== Proteome of Hass avocado (Persea americana) fruit peel at harvest (rows 1–277 of 2775) ==

Green mature Hass avocados were hand-picked from an orchard in Veracruz, Mexico, and the peel (exocarp) was frozen right at harvest, before any postharvest storage. This is the starting point of a shelf-life time course in which fruit was kept at room temperature and ripened over nine days. Avocado is a climacteric fruit, so ripening after harvest is driven by ethylene, and the peel also carries the cuticle that limits water loss.

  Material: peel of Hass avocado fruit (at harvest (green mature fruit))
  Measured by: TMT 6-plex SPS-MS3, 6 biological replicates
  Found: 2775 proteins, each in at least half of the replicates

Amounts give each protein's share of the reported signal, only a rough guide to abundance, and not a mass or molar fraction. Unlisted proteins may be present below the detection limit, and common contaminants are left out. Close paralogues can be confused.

Rank	Id	Protein name	Abundance (%)
1	PaChr8g22189-t1_22189	swissprot: Enolase 2	0.77
2	PaChr4g15186-t1_15186	swissprot: Protein disulfide-isomerase	0.71
3	PaChr2g08278-t1_8278	swissprot: Glyceraldehyde-3-phosphate dehydrogenase, cytosolic	0.51
4	PaChr5g17891-t1_17891	swissprot: Phosphoglycerate kinase, cytosolic	0.48
5	PaChr12g07170-t1_7170	swissprot: Glyceraldehyde-3-phosphate dehydrogenase, cytosolic	0.45
6	PaChr12g06903-t1_6903	swissprot: Fructose-bisphosphate aldolase 1, cytoplasmic	0.45
7	PaChr9g24906-t1_24906	swissprot: Oxygen-evolving enhancer protein 1, chloroplastic	0.43
8	PaChr5g17014-t1_17014	swissprot: NADP-dependent malic enzyme	0.43
9	PaCtg1088g31593-t1_31593	swissprot: Probable glutathione S-transferase DHAR1, cytosolic	0.42
10	PaChr5g17964-t1_17964	swissprot: Oxygen-evolving enhancer protein 2, chloroplastic	0.42
11	PaCtg4035g40574-t1_40574	swissprot: NADP-dependent malic enzyme	0.41
12	PaChr6g18775-t1_18775	swissprot: Actin-101	0.41
13	PaChr5g17789-t1_17789	swissprot: ATP synthase subunit beta, mitochondrial	0.39
14	PaChr8g21916-t1_21916	swissprot: Nucleoside diphosphate kinase B	0.38
15	PaCtg3492g39684-t1_39684	swissprot: Probable glutathione S-transferase DHAR1, cytosolic	0.37
16	PaChr1g02743-t1_2743	swissprot: Enolase	0.36
17	PaChr5g17959-t1_17959	swissprot: Ubiquitin-NEDD8-like protein RUB1	0.36
18	PaChr10g05137-t1_5137	swissprot: Ubiquitin-40S ribosomal protein S27a	0.35
19	PaChr4g14756-t1_14756	swissprot: Catalase isozyme 1	0.34
20	PaCtg6829g43104-t1_43104	swissprot: Photosystem II CP47 reaction center protein	0.34
21	PaChr5g16853-t1_16853	swissprot: Peroxiredoxin-2C	0.32
22	PaChr1g01154-t1_1154	swissprot: Sucrose synthase 2	0.31
23	PaChr5g15895-t1_15895	swissprot: Chaperonin CPN60-2, mitochondrial	0.3
24	PaChr9g25005-t1_25005	swissprot: Heat shock protein 81-1	0.3
25	PaChr12g08078-t1_8078	swissprot: Chaperonin CPN60-2, mitochondrial	0.3
26	PaChr12g07386-t1_7386	swissprot: Actin-1	0.29
27	PaChr1g01221-t1_1221	swissprot: ATP synthase subunit d, mitochondrial	0.29
28	PaChr1g01356-t1_1356	swissprot: 14-3-3-like protein	0.29
29	PaChr5g17387-t1_17387	swissprot: Fructose-bisphosphate aldolase 1, cytoplasmic	0.29
30	PaChr8g23327-t1_23327	mercator4v5.0: transaldolase	0.28
31	PaChr4g15416-t1_15416	swissprot: 14-3-3-like protein A	0.28
32	PaChr1g00212-t1_212	swissprot: Actin	0.28
33	PaCtg1349g33079-t1_33079	swissprot: Probable ATP synthase 24 kDa subunit, mitochondrial	0.27
34	PaCtg5758g42595-t1_42595	swissprot: Ribulose bisphosphate carboxylase large chain	0.27
35	PaChr3g12343-t1_12343	swissprot: Plastid-lipid-associated protein, chloroplastic	0.27
36	PaChr12g07769-t1_7769	swissprot: Protein DJ-1 homolog B	0.27
37	PaChr1g02931-t1_2931	swissprot: Actin-101	0.26
38	PaChr1g03115-t1_3115	swissprot: Nucleoside diphosphate kinase B	0.26
39	PaCtg0302g26561-t1_26561	swissprot: RuBisCO large subunit-binding protein subunit alpha, chloroplastic	0.26
40	PaChr4g14523-t1_14523	swissprot: Oxygen-evolving enhancer protein 3, chloroplastic	0.26
41	PaChr3g13514-t1_13514	swissprot: Thioredoxin H-type 1	0.26
42	PaChr5g18108-t1_18108	swissprot: Elongation factor 1-alpha	0.25
43	PaChr11g05987-t1_5987	swissprot: 14-3-3-like protein	0.25
44	PaChr12g07384-t1_7384	uncharacterized protein LOC108336196	0.25
45	PaCtg0719g29368-t1_29368	swissprot: Benzaldehyde dehydrogenase, mitochondrial	0.25
46	PaCtg2155g36528-t1_36528	swissprot: Aldehyde dehydrogenase family 2 member B7, mitochondrial	0.25
47	PaChr5g16027-t1_16027	mercator4v5.0: phosphomannomutase	0.25
48	PaChr2g10810-t1_10810	swissprot: Adenosylhomocysteinase	0.25
49	PaChr7g20157-t1_20157	swissprot: 14-3-3-like protein	0.25
50	PaChr11g05922-t1_5922	phosphoprotein ECPP44	0.25
51	PaCtg0703g29220-t1_29220	swissprot: Lactoylglutathione lyase	0.24
52	PaCtg0597g28339-t1_28339	swissprot: Glutathione S-transferase	0.24
53	PaCtg0309g26606-t1_26606	swissprot: Phosphoglycerate kinase, chloroplastic	0.24
54	PaChr9g24831-t1_24831	swissprot: Elongation factor 1-alpha	0.23
55	PaChr5g17513-t1_17513	abscisic stress-ripening protein 2-like	0.23
56	PaChr2g09498-t1_9498	swissprot: ATP synthase subunit O, mitochondrial	0.23
57	PaCtg0154g25857-t1_25857	swissprot: Monodehydroascorbate reductase	0.23
58	PaChr6g18817-t1_18817	swissprot: Heat shock protein 83	0.22
59	PaCtg0820g30027-t1_30027	swissprot: Annexin-like protein RJ4	0.22
60	PaCtg1205g32291-t1_32291	swissprot: 14-3-3-like protein	0.22
61	PaChr9g24561-t1_24561	swissprot: Probable histone-arginine methyltransferase CARM1	0.22
62	PaChr10g04542-t1_4542	swissprot: Formate dehydrogenase, mitochondrial	0.22
63	PaChr5g16644-t1_16644	swissprot: Protein disulfide-isomerase like 2-1	0.22
64	PaCtg0621g28505-t1_28505	swissprot: UTP--glucose-1-phosphate uridylyltransferase	0.22
65	PaCtg0820g30024-t1_30024	swissprot: Annexin-like protein RJ4	0.21
66	PaCtg1346g33070-t1_33070	swissprot: Elongation factor 2	0.21
67	PaCtg1531g34012-t1_34012	swissprot: Luminal-binding protein 4	0.21
68	PaChr11g06354-t1_6354	swissprot: Chlorophyll a-b binding protein CP26, chloroplastic	0.21
69	PaChr1g00900-t1_900	swissprot: Triosephosphate isomerase, chloroplastic	0.21
70	PaChr2g08356-t1_8356	swissprot: Heat shock 70 kDa protein BIP2	0.21
71	PaChr11g05884-t1_5884	swissprot: Aconitate hydratase 1	0.21
72	PaChr7g20567-t1_20567	swissprot: Heat shock 70 kDa protein 6, chloroplastic	0.2
73	PaChr11g05713-t1_5713	swissprot: Triosephosphate isomerase, chloroplastic	0.2
74	PaChr7g20179-t1_20179	swissprot: 14-3-3 protein 1	0.2
75	PaCtg2727g38038-t1_38038	swissprot: 20 kDa chaperonin, chloroplastic	0.2
76	PaChr8g23021-t1_23021	swissprot: Hsp70-Hsp90 organizing protein 3	0.2
77	PaCtg0786g29873-t1_29873	swissprot: Monodehydroascorbate reductase	0.2
78	PaCtg2026g36049-t1_36049	swissprot: Probable histone-arginine methyltransferase CARM1	0.19
79	PaCtg0597g28341-t1_28341	swissprot: Glutathione S-transferase	0.19
80	PaCtg0597g28338-t1_28338	swissprot: Glutathione S-transferase	0.19
81	PaCtg0621g28509-t1_28509	swissprot: Actin	0.19
82	PaChr2g08770-t1_8770	swissprot: Chaperonin 60 subunit beta 2, chloroplastic	0.19
83	PaChr5g15810-t1_15810	swissprot: Chlorophyll a-b binding protein, chloroplastic	0.19
84	PaChr2g10135-t1_10135	swissprot: Enoyl-[acyl-carrier-protein] reductase	0.19
85	PaCtg1165g32060-t1_32060	swissprot: 20 kDa chaperonin, chloroplastic	0.19
86	PaChr12g07890-t1_7890	swissprot: Cytosolic isocitrate dehydrogenase	0.19
87	PaChr8g22167-t1_22167	swissprot: Transketolase, chloroplastic	0.19
88	PaChr5g18104-t1_18104	swissprot: Dynamin-2B	0.18
89	PaCtg1264g32624-t1_32624		0.18
90	PaChr5g16003-t1_16003	swissprot: Malate dehydrogenase, cytoplasmic	0.18
91	PaCtg5309g42213-t1_42213	swissprot: V-type proton ATPase catalytic subunit A	0.18
92	PaChr1g00436-t1_436	swissprot: Chlorophyll a-b binding protein CP29.2, chloroplastic	0.18
93	PaChr5g17061-t1_17061	swissprot: V-type proton ATPase catalytic subunit A	0.18
94	PaChr4g14968-t1_14968	swissprot: 14-3-3 protein 1	0.18
95	PaChr5g15699-t1_15699	swissprot: Phosphoenolpyruvate carboxylase 2	0.18
96	PaCtg1381g33263-t1_33263	swissprot: Methylthioribose kinase	0.18
97	PaChr8g23357-t1_23357	swissprot: ATP-dependent Clp protease ATP-binding subunit ClpA homolog CD4B, chloroplastic	0.17
98	PaChr7g21476-t1_21476	swissprot: Peptidyl-prolyl cis-trans isomerase	0.17
99	PaChr2g09811-t1_9811	swissprot: Chaperonin 60 subunit beta 2, chloroplastic	0.17
100	PaCtg0713g29311-t1_29311	swissprot: Eukaryotic initiation factor 4A-11	0.17
101	PaChr5g16156-t1_16156	swissprot: Glyceraldehyde-3-phosphate dehydrogenase, cytosolic	0.17
102	PaChr12g07467-t1_7467	swissprot: Malate dehydrogenase, cytoplasmic	0.17
103	PaCtg1979g35846-t1_35846	swissprot: Heat shock 70 kDa protein 4	0.17
104	PaCtg2775g38145-t1_38145	swissprot: Annexin-like protein RJ4	0.17
105	PaChr2g10351-t1_10351	swissprot: Tubulin alpha-1 chain	0.16
106	PaCtg1404g33428-t1_33428	swissprot: Metacaspase-5	0.16
107	PaCtg0746g29563-t1_29563	swissprot: Sucrose synthase 2	0.16
108	PaChr1g02320-t1_2320	swissprot: 5-methyltetrahydropteroyltriglutamate--homocysteine methyltransferase 2	0.16
109	PaChr3g14114-t1_14114	swissprot: Damage-control phosphatase At2g17340	0.16
110	PaChr1g02448-t1_2448	swissprot: Superoxide dismutase	0.16
111	PaChr8g22161-t1_22161	swissprot: FAM10 family protein At4g22670	0.16
112	PaCtg0762g29673-t1_29673	swissprot: Probable glutathione S-transferase parA	0.16
113	PaCtg0806g29975-t1_29975	swissprot: Sucrose synthase 2	0.15
114	PaChr10g03691-t1_3691	swissprot: Dihydrolipoyl dehydrogenase 1, mitochondrial	0.15
115	PaChr1g00491-t1_491	swissprot: Clathrin heavy chain 2	0.15
116	PaChr5g16490-t1_16490	swissprot: Glutathione S-transferase DHAR3, chloroplastic	0.15
117	PaChr5g18162-t1_18162	swissprot: Peptidyl-prolyl cis-trans isomerase	0.15
118	PaChr10g04464-t1_4464	swissprot: Ribulose bisphosphate carboxylase small subunit, chloroplastic 5	0.15
119	PaChr10g04195-t1_4195	swissprot: Endo-1,3	0.15
120	PaCtg0980g30965-t1_30965	swissprot: Rhodanese-like domain-containing protein 4, chloroplastic	0.15
121	PaChr9g23992-t1_23992	swissprot: Acyl carrier protein 3, chloroplastic	0.15
122	PaChr2g08246-t1_8246	swissprot: 40S ribosomal protein S19-3	0.15
123	PaCtg0762g29669-t1_29669	swissprot: Probable glutathione S-transferase parC	0.15
124	PaCtg3108g38883-t1_38883	swissprot: Alpha-1,4 glucan phosphorylase L-1 isozyme, chloroplastic/amyloplastic	0.15
125	PaCtg1139g31877-t1_31877	swissprot: Biotin carboxylase 1, chloroplastic	0.15
126	PaChr3g12175-t1_12175	swissprot: Chlorophyll a-b binding protein CP24 10A, chloroplastic	0.15
127	PaChr9g25313-t1_25313	swissprot: Phosphoglucomutase, cytoplasmic 1	0.14
128	PaChr8g22868-t1_22868	swissprot: Heat shock protein 83	0.14
129	PaCtg0786g29872-t1_29872	swissprot: 60S acidic ribosomal protein P2	0.14
130	PaChr1g03444-t1_3444	swissprot: Clathrin heavy chain 2	0.14
131	PaCtg3658g39987-t1_39987	swissprot: 60S acidic ribosomal protein P2	0.14
132	PaChr11g05410-t1_5410	swissprot: Probable phospholipid hydroperoxide glutathione peroxidase 6, mitochondrial	0.14
133	PaChr9g25027-t1_25027	swissprot: Chlorophyll a-b binding protein 8, chloroplastic	0.14
134	PaChr10g04827-t1_4827	swissprot: Sucrose synthase 4	0.14
135	PaChr5g17604-t1_17604	swissprot: Cysteine synthase	0.14
136	PaChr5g16463-t1_16463	swissprot: MLP-like protein 423	0.14
137	PaChr7g20479-t1_20479	swissprot: Polyphenol oxidase A1, chloroplastic	0.14
138	PaCtg5200g42107-t1_42107	swissprot: MLP-like protein 423	0.14
139	PaCtg1543g34061-t1_34061	swissprot: Pyruvate kinase 1, cytosolic	0.14
140	PaCtg2185g36619-t1_36619	swissprot: Damage-control phosphatase At2g17340	0.13
141	PaCtg1036g31302-t1_31302	swissprot: T-complex protein 1 subunit gamma	0.13
142	PaChr5g15849-t1_15849	swissprot: DEAD-box ATP-dependent RNA helicase 48	0.13
143	PaChr3g13644-t1_13644	swissprot: 40S ribosomal protein S2-3	0.13
144	PaCtg1438g33599-t1_33599	swissprot: Heat shock 70 kDa protein	0.13
145	PaChr8g23301-t1_23301	swissprot: Calnexin homolog	0.13
146	PaCtg3080g38807-t1_38807	swissprot: Adenosylhomocysteinase	0.13
147	PaChr11g05351-t1_5351	swissprot: Probable aquaporin PIP1-4	0.13
148	PaChr4g15070-t1_15070	swissprot: Stromal 70 kDa heat shock-related protein, chloroplastic	0.13
149	PaCtg0820g30028-t1_30028	swissprot: Annexin-like protein RJ4	0.13
150	PaChr1g00772-t1_772	swissprot: 2,3-bisphosphoglycerate-independent phosphoglycerate mutase	0.13
151	PaChr12g07437-t1_7437	swissprot: Protein disulfide isomerase-like 1-3	0.13
152	PaChr7g20982-t1_20982	swissprot: Cysteine synthase	0.13
153	PaChr1g03429-t1_3429	swissprot: Cinnamoyl-CoA reductase 1	0.13
154	PaChr1g00495-t1_495	swissprot: Ran-binding protein 1 homolog c	0.13
155	PaChr8g23374-t1_23374	swissprot: Mitochondrial phosphate carrier protein 3, mitochondrial	0.13
156	PaChr5g17926-t1_17926	swissprot: Glutathione S-transferase F9	0.13
157	PaChr9g25243-t1_25243	swissprot: Biotin carboxylase 2, chloroplastic	0.13
158	PaChr7g21193-t1_21193	swissprot: Phosphoglycerate kinase 3, cytosolic	0.13
159	PaChr1g00990-t1_990	swissprot: Small heat shock protein, chloroplastic	0.13
160	PaChr10g04435-t1_4435	swissprot: 40S ribosomal protein S7	0.12
161	PaChr6g19400-t1_19400	uncharacterized LOC4331153 sativa Japonica	0.12
162	PaChr3g11518-t1_11518	swissprot: Plasma membrane ATPase	0.12
163	PaChr5g17640-t1_17640	swissprot: 5-methyltetrahydropteroyltriglutamate--homocysteine methyltransferase 2	0.12
164	PaCtg4209g40842-t1_40842	swissprot: Pyruvate kinase 2, cytosolic	0.12
165	PaCtg2075g36226-t1_36226	swissprot: 2-Cys peroxiredoxin BAS1-like, chloroplastic	0.12
166	PaChr12g07783-t1_7783	swissprot: Phosphoenolpyruvate carboxylase	0.12
167	PaChr7g21448-t1_21448	mercator4v5.0: SCS-clade calcium sensor	0.12
168	PaCtg0912g30587-t1_30587	swissprot: Eukaryotic initiation factor 4A-15	0.12
169	PaChr3g11613-t1_11613	swissprot: Probable LRR receptor-like serine/threonine-protein kinase At2g24230	0.12
170	PaChr2g09272-t1_9272	swissprot: Probable mitochondrial-processing peptidase subunit beta, mitochondrial	0.12
171	PaCtg2293g36917-t1_36917	swissprot: Phenylcoumaran benzylic ether reductase Pyrc5	0.12
172	PaChr5g17158-t1_17158	swissprot: Eukaryotic translation initiation factor 5A	0.12
173	PaChr12g07495-t1_7495	swissprot: 60S ribosomal protein L14-2	0.11
174	PaChr3g11993-t1_11993	swissprot: Calmodulin-related protein	0.11
175	PaChr1g00738-t1_738	swissprot: 26S proteasome regulatory subunit 6B homolog	0.11
176	PaChr3g12829-t1_12829	mercator4v5.0: E1 component of 2-oxoglutarate dehydrogenase complex & EC_1.2 oxidoreductase acting on aldehyde or oxo group of donor	0.11
177	PaChr3g12568-t1_12568	swissprot: Stress-related protein	0.11
178	PaChr2g08272-t1_8272	swissprot: Glucose-6-phosphate 1-dehydrogenase, cytoplasmic isoform	0.11
179	PaChr1g00957-t1_957	swissprot: Aconitate hydratase 1	0.11
180	PaChr4g14227-t1_14227	swissprot: Ketol-acid reductoisomerase, chloroplastic	0.11
181	PaChr9g24756-t1_24756	swissprot: Histone H2B	0.11
182	PaCtg0955g30807-t1_30807	swissprot: 2-hydroxyacyl-CoA lyase	0.11
183	PaChr5g15696-t1_15696	swissprot: 14-3-3-like protein D	0.11
184	PaChr1g01627-t1_1627	mercator4v5.0: Cystatin protease inhibitor	0.11
185	PaChr6g19121-t1_19121	swissprot: 14-3-3-like protein B	0.11
186	PaChr3g13215-t1_13215	swissprot: Alpha-1,4 glucan phosphorylase L-2 isozyme, chloroplastic/amyloplastic	0.11
187	PaCtg1934g35661-t1_35661	swissprot: 60S ribosomal protein L14-2	0.11
188	PaChr4g14642-t1_14642	swissprot: T-complex protein 1 subunit eta	0.11
189	PaChr1g00364-t1_364	swissprot: Elongation factor 1-gamma	0.11
190	PaCtg5711g42563-t1_42563	swissprot: Alanine--glyoxylate aminotransferase 2 homolog 1, mitochondrial	0.11
191	PaCtg1474g33743-t1_33743	swissprot: V-type proton ATPase catalytic subunit A	0.11
192	PaChr5g17123-t1_17123	swissprot: Xylose isomerase	0.11
193	PaChr1g03279-t1_3279	swissprot: Succinate--CoA ligase	0.11
194	PaCtg1710g34845-t1_34845	swissprot: Protein IN2-1 homolog B	0.11
195	PaChr2g08807-t1_8807	swissprot: Guanine nucleotide-binding protein subunit beta-like protein	0.11
196	PaChr2g08804-t1_8804	swissprot: Profilin-3	0.11
197	PaChr12g07778-t1_7778	swissprot: 14-3-3-like protein D	0.11
198	PaChr4g14965-t1_14965	swissprot: Glucose-6-phosphate isomerase 1, chloroplastic	0.11
199	PaChr2g08588-t1_8588	swissprot: Glucose-6-phosphate isomerase, cytosolic 1	0.11
200	PaChr7g21139-t1_21139	swissprot: ADP-ribosylation factor 1	0.1
201	PaChr9g25193-t1_25193	swissprot: Phosphoglucomutase, chloroplastic	0.1
202	PaChr1g00921-t1_921	swissprot: Proteasome subunit alpha type-7	0.1
203	PaCtg3367g39441-t1_39441	swissprot: 26S proteasome regulatory subunit 6A homolog	0.1
204	PaCtg1528g33991-t1_33991	swissprot: Dihydrolipoyllysine-residue acetyltransferase component 2 of pyruvate dehydrogenase complex, mitochondrial	0.1
205	PaChr2g11188-t1_11188	swissprot: Phosphoglucomutase, cytoplasmic 2	0.1
206	PaChr5g16481-t1_16481	swissprot: Probable fructokinase-6, chloroplastic	0.1
207	PaChr6g19523-t1_19523	swissprot: Probable 6-phosphogluconolactonase 4, chloroplastic	0.1
208	PaChr4g14886-t1_14886	swissprot: protein SLOW GREEN 1, chloroplastic	0.1
209	PaChr5g16880-t1_16880	swissprot: Enoyl-[acyl-carrier-protein] reductase	0.1
210	PaChr8g23682-t1_23682	swissprot: 40S ribosomal protein S8	0.1
211	PaChr7g21497-t1_21497	swissprot: Ferredoxin--NADP reductase, leaf isozyme, chloroplastic	0.1
212	PaChr2g11290-t1_11290	swissprot: Calmodulin-related protein	0.1
213	PaCtg0672g29009-t1_29009	swissprot: D-3-phosphoglycerate dehydrogenase 1, chloroplastic	0.1
214	PaChr1g03194-t1_3194	swissprot: Glucose-6-phosphate isomerase, cytosolic 1	0.1
215	PaCtg0240g26154-t1_26154	swissprot: Polyphenol oxidase, chloroplastic	0.099
216	PaChr7g21640-t1_21640	swissprot: Triosephosphate isomerase, cytosolic	0.099
217	PaCtg0673g29035-t1_29035	swissprot: Guanosine nucleotide diphosphate dissociation inhibitor 1	0.098
218	PaCtg0266g26303-t1_26303	swissprot: Aminopeptidase M1	0.098
219	PaChr2g09329-t1_9329	swissprot: Cell division cycle protein 48 homolog	0.098
220	PaCtg1608g34390-t1_34390	swissprot: T-complex protein 1 subunit epsilon	0.098
221	PaChr2g08221-t1_8221	swissprot: Adenylate kinase 4	0.097
222	PaChr3g13006-t1_13006	swissprot: 6-phosphogluconate dehydrogenase, decarboxylating 2	0.097
223	PaCtg1188g32207-t1_32207	swissprot: Elongation factor 2	0.097
224	PaCtg1541g34051-t1_34051	swissprot: Endo-1,3	0.097
225	PaChr5g16138-t1_16138	swissprot: Adenylate kinase 4	0.096
226	PaChr11g05877-t1_5877	swissprot: Probable nucleoredoxin 2	0.096
227	PaCtg1192g32215-t1_32215	swissprot: Betaine aldehyde dehydrogenase 1, chloroplastic	0.096
228	PaChr12g07243-t1_7243	swissprot: Proteasome subunit alpha type-5	0.096
229	PaCtg3776g40190-t1_40190	swissprot: Probable fructokinase-6, chloroplastic	0.096
230	PaCtg1913g35570-t1_35570	swissprot: IN2-2 protein	0.095
231	PaChr9g25122-t1_25122	swissprot: Proteasome subunit alpha type-6	0.095
232	PaChr5g15757-t1_15757	swissprot: Isocitrate dehydrogenase	0.095
233	PaChr7g20496-t1_20496	swissprot: T-complex protein 1 subunit eta	0.095
234	PaChr4g14432-t1_14432	swissprot: Eukaryotic translation initiation factor 5A	0.095
235	PaCtg1448g33662-t1_33662	swissprot: Reactive Intermediate Deaminase A, chloroplastic	0.095
236	PaChr1g03309-t1_3309	swissprot: Cellulose synthase A catalytic subunit 7	0.094
237	PaCtg2541g37596-t1_37596	swissprot: Universal stress protein PHOS32	0.094
238	PaChr7g20579-t1_20579	swissprot: Succinate dehydrogenase subunit 6, mitochondrial	0.093
239	PaChr1g00787-t1_787	mercator4v5.0: component *(eIF3j) of eIF3 mRNA-to-PIC binding complex	0.092
240	PaCtg4256g40911-t1_40911	swissprot: Glycine--tRNA ligase, mitochondrial 1	0.092
241	PaChr5g17690-t1_17690	swissprot: Receptor-like protein kinase ANXUR2	0.092
242	PaChr1g02500-t1_2500	swissprot: Non-specific lipid-transfer protein Lac s 1	0.092
243	PaCtg4883g41747-t1_41747	swissprot: Universal stress protein PHOS34	0.092
244	PaCtg1244g32496-t1_32496	swissprot: Probable aldo-keto reductase 2	0.092
245	PaChr12g07412-t1_7412	swissprot: Glyoxylate/succinic semialdehyde reductase 1	0.092
246	PaChr6g18897-t1_18897	swissprot: Ureidoglycolate hydrolase	0.091
247	PaChr5g16458-t1_16458	swissprot: Benzaldehyde dehydrogenase, mitochondrial	0.091
248	PaChr3g14053-t1_14053	swissprot: Mitochondrial-processing peptidase subunit alpha	0.091
249	PaCtg1291g32777-t1_32777	swissprot: Glucose-6-phosphate 1-dehydrogenase, cytoplasmic isoform	0.091
250	PaCtg5269g42176-t1_42176	swissprot: CBS domain-containing protein CBSX3, mitochondrial	0.091
251	PaChr8g22921-t1_22921	swissprot: 40S ribosomal protein S15	0.09
252	PaChr1g02730-t1_2730	swissprot: Transketolase-2, chloroplastic	0.09
253	PaCtg1244g32494-t1_32494	swissprot: Probable aldo-keto reductase 4	0.09
254	PaChr2g09151-t1_9151	swissprot: Probable UDP-arabinopyranose mutase 2	0.09
255	PaCtg1161g32030-t1_32030	swissprot: Elongation factor Tu, chloroplastic	0.089
256	PaChr2g09881-t1_9881	swissprot: 26S proteasome non-ATPase regulatory subunit 12 homolog A	0.089
257	PaChr5g16560-t1_16560	swissprot: 60S ribosomal protein L10a	0.089
258	PaCtg4642g41422-t1_41422	swissprot: Chaperone protein ClpB1	0.089
259	PaChr2g10811-t1_10811	swissprot: Serine hydroxymethyltransferase 4	0.088
260	PaChr3g12407-t1_12407	swissprot: V-type proton ATPase subunit E1	0.088
261	PaCtg1188g32206-t1_32206	swissprot: Elongation factor 2	0.088
262	PaChr5g17802-t1_17802	swissprot: Peptidyl-prolyl cis-trans isomerase CYP38, chloroplastic	0.088
263	PaChr2g08191-t1_8191	swissprot: 40S ribosomal protein SA	0.087
264	PaChr7g21345-t1_21345	swissprot: Ornithine aminotransferase, mitochondrial	0.087
265	PaChr8g21930-t1_21930	swissprot: NAD-dependent malic enzyme 62 kDa isoform, mitochondrial	0.087
266	PaCtg3451g39599-t1_39599	swissprot: CBS domain-containing protein CBSX3, mitochondrial	0.087
267	PaChr9g23977-t1_23977	swissprot: Uncharacterized protein Os08g0359500	0.086
268	PaChr5g15851-t1_15851	swissprot: NAD-dependent malic enzyme 59 kDa isoform, mitochondrial	0.086
269	PaChr1g02919-t1_2919	swissprot: 60S ribosomal protein L9	0.086
270	PaCtg1418g33483-t1_33483	uncharacterized protein LOC105793061	0.086
271	PaChr7g21107-t1_21107	swissprot: Peptidyl-prolyl cis-trans isomerase CYP38, chloroplastic	0.085
272	PaChr8g23715-t1_23715		0.085
273	PaCtg3382g39467-t1_39467	swissprot: 60S ribosomal protein L23	0.085
274	PaChr5g18092-t1_18092	swissprot: 60S ribosomal protein L4-1	0.085
275	PaChr3g13419-t1_13419	swissprot: NADH-cytochrome b5 reductase-like protein	0.085
276	PaCtg0776g29776-t1_29776	swissprot: Peroxidase 72	0.085
277	PaCtg2091g36287-t1_36287	swissprot: Ubiquitin receptor RAD23d	0.085

Glycolytic enzymes dominate the top of the list, including enolase, cytosolic glyceraldehyde-3-phosphate dehydrogenase, phosphoglycerate kinase and fructose-bisphosphate aldolase, together with NADP-dependent malic enzyme. Photosystem II proteins (oxygen-evolving enhancer proteins 1–3 and CP47) and RuBisCO are also among the most abundant, consistent with chloroplasts in the green skin of unripe fruit. Antioxidant enzymes such as dehydroascorbate reductase (DHAR1), catalase and peroxiredoxin-2C are also prominent. Values are each protein's share of the total measured intensity, not absolute amounts. The six replicates are repeat measurements of fewer biological samples (fruit from three trees), so they overstate biological replication.